Title: Isoform of M0RDP3, Protein Myl6b (Myl6b), Rattus norvegicus [D3ZHA7]

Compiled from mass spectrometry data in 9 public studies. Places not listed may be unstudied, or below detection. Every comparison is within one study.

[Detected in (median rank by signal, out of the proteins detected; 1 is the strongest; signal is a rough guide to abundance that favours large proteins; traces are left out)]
plantaris muscle — no. 140 of 1100 (1 study)
neurointermediate lobe of pituitary — no. 1200 of 7800 (1 study)
frontal cortex — no. 2900 of 6700 (1 study)
nucleus accumbens — no. 3000 of 4600 (1 study)
INS-1 cells — no. 3000 of 4600 (1 study)
medial prefrontal cortex — no. 3100 of 4500 (1 study)
hippocampus — no. 3300 of 5000 (2 studies, 3100 to 3600)

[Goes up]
1 day of differentiation vs undifferentiated myoblasts [membrane-enriched fraction of rat L6 myoblast cell line differentiated into myotubes]: 1.5x (n=3)
3 days of differentiation vs undifferentiated myoblasts [membrane-enriched fraction of rat L6 myoblast cell line differentiated into myotubes]: 3.6x (n=3)
7-day myotubes vs undifferentiated myoblasts [membrane-enriched fraction of rat L6 myoblast cell line differentiated into myotubes]: 4.5x (n=3)

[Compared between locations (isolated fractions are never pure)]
defect callus with scaffold vs contralateral bone, diabetic rats, 21 days [femoral bone tissue of rats]: 1.5x higher (n=4)

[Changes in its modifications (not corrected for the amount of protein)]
S24 phosphorylation (D3ZHA7): thapsigargin vs untreated [differentiated rat L6 myotubes]: 1.6x higher (n=4)
S24 phosphorylation (D3ZHA7): hyperosmotic stress vs untreated [differentiated rat L6 myotubes]: 2.7x higher (n=3)
T42 phosphorylation (D3ZHA7): DNP vs untreated [differentiated rat L6 myotubes]: 4.8x lower (n=4)
T42 phosphorylation (D3ZHA7): aripiprazole vs untreated [differentiated rat L6 myotubes]: 2.2x lower (n=4)